Uncharacterized protein (5569085) in Aedes aegypti

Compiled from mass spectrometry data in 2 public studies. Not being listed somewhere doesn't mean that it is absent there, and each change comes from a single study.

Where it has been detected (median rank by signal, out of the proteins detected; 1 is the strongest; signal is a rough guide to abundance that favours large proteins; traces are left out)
- Aag-2 cells (Aedes aegypti with Chikungunya virus): #430 of 1300 (1 study)
- Aag-2 cells: #460 of 1400 (1 study)
- midgut: #1200 of 2900 (1 study)